**Zinc finger protein lsy-27 (lsy-27) in Caenorhabditis elegans [O45526]**

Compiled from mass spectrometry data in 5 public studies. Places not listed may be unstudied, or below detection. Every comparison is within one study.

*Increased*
day 5 vs day 1 of adulthood, wild type [whole adult C. elegans worms]: 1.7x (n=4)
200 µg/mL silica nanoparticles vs water mock control [whole 4-day-old adult Caenorhabditis elegans EG1285 unc-47p::GFP GABAergic reporter worms]: 2.4x (n=6)
cisplatin (300 ug/ml, 6 h) vs untreated, in sek-1 mutants [1-day-old adult Caenorhabditis elegans sek-1 mutant worms]: 1.9x (n=4)

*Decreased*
metformin (100 mM) vs untreated, in wild-type worms [whole wild-type Caenorhabditis elegans worms grown on E. coli]: 1.9x (n=3)

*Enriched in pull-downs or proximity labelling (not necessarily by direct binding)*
LIN-40::MYC pull-down vs untagged N2 control [anti-MYC immunoprecipitates from embryo extracts of Caenorhabditis elegans]: quantified only in LIN-40::MYC IP (n=4)